## GRAP, GRB2-related adapter protein, Homo sapiens

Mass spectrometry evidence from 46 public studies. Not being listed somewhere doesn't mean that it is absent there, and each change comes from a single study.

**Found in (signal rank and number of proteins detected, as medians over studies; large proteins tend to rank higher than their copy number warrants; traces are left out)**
- naive T cells: rank 1400 of 5400 (1 study)
- Ramos cells: rank 1300 of 4500 (3 studies, 1200 to 2000)
- dermal microvascular endothelial cells: rank 1700 of 6500 (1 study)
- conventional CD4+ T cells: rank 1400 of 3000 (1 study)
- memory T cells: rank 1900 of 5500 (1 study)
- OCI-Ly1 cells: rank 2300 of 7900 (1 study)
- CD4+CCR6+ T cells: rank 1900 of 5000 (1 study)
- RC-K8 cells: rank 2500 of 7800 (1 study)
- NALM-6 cells: rank 2600 of 8100 (1 study)
- regulatory T cells: rank 1600 of 3100 (1 study)
- peripheral blood mononuclear cells: rank 2600 of 6100 (2 studies, 2300 to 2800)
- blood outgrowth endothelial cells: rank 3200 of 8300 (1 study)
- umbilical vein endothelial cells: rank 2800 of 6200 (2 studies, 2000 to 3600)
- liver endothelial cells: rank 3700 of 8400 (1 study)
- lung endothelial cells: rank 3900 of 8500 (1 study)
- mobilized peripheral blood CD34+ cells: rank 3800 of 8300 (1 study)
- cardiac endothelial cells: rank 3900 of 8400 (1 study)
- endothelial colony forming cells: rank 3900 of 8300 (1 study)
- Burkitt lymphoma tumor: rank 3100 of 4900 (1 study)
- CD4+ T cells: rank 4000 of 7700 (2 studies, 3800 to 4100)
- HUVEC: rank 4000 of 7500 (4 studies, 2500 to 4900)
- brain endothelial cells: rank 4300 of 8500 (1 study)
- T-ALL cells: rank 4100 of 7500 (1 study)
- tonsil: rank 3300 of 5000 (1 study)
- kidney endothelial cells: rank 4400 of 8500 (1 study)
- Jurkat cells: rank 4300 of 7500 (8 studies, middle half 3200 to 5300)
- brain microvascular endothelial cells: rank 3700 of 5300 (1 study)
- MM.1S cells: rank 4700 of 7600 (2 studies, 4500 to 4900)
- aortic endothelial cells: rank 5200 of 8600 (1 study)
- leukemic stem/progenitor cells: rank 5000 of 7800 (1 study)
- HMy2.C1R cells: rank 5000 of 7700 (1 study)

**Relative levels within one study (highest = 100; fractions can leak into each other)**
- haematopoietic and lymphoid cancer cell lines 100, soft tissue cancer cell lines 28, biliary tract cancer cell lines 25, autonomic ganglia cancer cell lines 23, down to endometrium cancer cell lines 18
- MN-60 cells 100, 380 cells 95, COG-LL-355h cells 73, MHH-CALL-4 cells 50, down to SEM cells 15
- HUVEC 100, iPSC-derived endothelial cells 19

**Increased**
- human iPSC-derived endothelial cells vs human induced pluripotent stem cells; iPSC-derived endothelial cells (day 21) vs undifferentiated iPSCs: quantified only in iEC (n=3)
- human MM.1S multiple myeloma cells; YKL-06-102 (24 h) vs DMSO: 1.4x (n=2)

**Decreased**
- primary B cells isolated from human peripheral blood and cultured; EBV infection (2 days) vs uninfected: 1.4x (n=3)
- primary B cells isolated from human peripheral blood and cultured; EBV infection (4 days) vs uninfected: 2.8x (n=3)
- primary B cells isolated from human peripheral blood and cultured; EBV infection (7 days) vs uninfected: 3x (n=3)
- primary B cells isolated from human peripheral blood and cultured; EBV infection (14 days) vs uninfected: 3x (n=3)
- primary B cells isolated from human peripheral blood and cultured; EBV infection (28 days) vs uninfected: 2.8x (n=3)
- primary chronic lymphocytic leukemia B cells from peripheral blood of patients, cultured ex vivo; 48 h after BCR stimulation vs before stimulation: 2x (n=6)
- primary chronic lymphocytic leukemia B cells from peripheral blood of patients, cultured ex vivo; 96 h after BCR stimulation vs before stimulation: 1.7x (n=6)
- CD34-positive hematopoietic stem cells from mobilized peripheral blood of healthy donors, expanded in vitro; 14 days on 2D polystyrene vs day 0: 4.4x (n=4)
- CD34-positive hematopoietic stem cells from mobilized peripheral blood of healthy donors, expanded in vitro; 14 days on 3D PDMS scaffolds vs day 0: 3x (n=4)
- extracellular vesicles secreted by human MOLM-14 acute myeloid leukemia cells; 100 nM crenolanib vs DMSO control: 3.3x (n=3)
- extracellular vesicles secreted by human MOLM-14 acute myeloid leukemia cells; 10 nM crenolanib plus 50 nM HPI-1 vs DMSO control: 2.7x (n=3)
- human OCI-Ly18 diffuse large B cell lymphoma cells; DOT1L inhibitor plus EZH2 inhibitor vs DMSO: 2x (n=4)
- human OCI-Ly8 diffuse large B cell lymphoma cells; DOT1L inhibitor plus EZH2 inhibitor vs DMSO: 2x (n=4)
- human SU-DHL-6 diffuse large B cell lymphoma cells; DOT1L inhibitor plus EZH2 inhibitor vs DMSO: 1.7x (n=4)
- human U251 glioblastoma cells under continuous temozolomide treatment; temozolomide for 6 days vs untreated: 8.6x (n=5)
- human U251 glioblastoma cells under continuous temozolomide treatment; temozolomide for 10 days vs untreated: 9.8x (n=5)
- primary human umbilical vein endothelial cells (HUVEC); 1 mM glyoxal (48 h) vs untreated: 1.5x (n=4)
- primary human umbilical vein endothelial cells (HUVEC) cultured in vitro; 1 mM glyoxal (48 h) vs untreated: 1.6x (n=4)
- human umbilical vein endothelial cells (HUVEC) cultured under flow or static conditions; laminar vs oscillatory shear stress: 1.7x (n=4)

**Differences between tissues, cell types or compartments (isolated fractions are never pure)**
- Homo sapiens; blood outgrowth endothelial cells vs umbilical vein endothelial cells, both untreated: 2.1x higher (n=3)
- Homo sapiens CD4+ T cells; nucleus vs cytosol, resting cells: 2.6x lower (n=3)
- Homo sapiens CD4+ T cells; membrane/organelle fraction vs cytosol, resting cells: 2.1x lower (n=3)
- Homo sapiens; HUVECs vs iPSCs: quantified only in HUVEC (n=3)